## Rattus norvegicus Hikeshi, Protein Hikeshi

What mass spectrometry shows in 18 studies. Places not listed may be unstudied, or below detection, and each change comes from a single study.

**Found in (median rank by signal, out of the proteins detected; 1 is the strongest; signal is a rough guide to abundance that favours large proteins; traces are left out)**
- PC12 cells — rank 900 of 1900 (1 study)
- glomerulus — rank 1800 of 6200 (1 study)
- cultured neuronal cells — rank 1900 of 6300 (1 study)
- primitive heart tube — rank 2900 of 7100 (1 study)
- kidney tubules — rank 2800 of 5900 (1 study)
- heart left ventricle — rank 2000 of 2800 (1 study)
- heart primordium — rank 3400 of 7200 (1 study)
- cortical neurons — rank 2800 of 4700 (1 study)
- heart — rank 2900 of 4500 (4 studies, 2900 to 4300)
- spinal cord — rank 3600 of 6000 (2 studies, 3100 to 4100)
- hippocampus — rank 4200 of 8000 (3 studies, 2100 to 5500)
- NR8383 cells — rank 3700 of 6000 (1 study)
- INS-1E cells — rank 5100 of 10000 (1 study)
- kidney — rank 4700 of 7600 (2 studies, 4600 to 4900)

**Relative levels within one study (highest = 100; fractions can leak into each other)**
- fractions of INS-1E cells: cytoplasm 100, whole 32

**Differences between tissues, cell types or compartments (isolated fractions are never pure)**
- cytoplasm vs total lysate, in Rattus norvegicus INS-1E cells: 2.2x higher (n=3)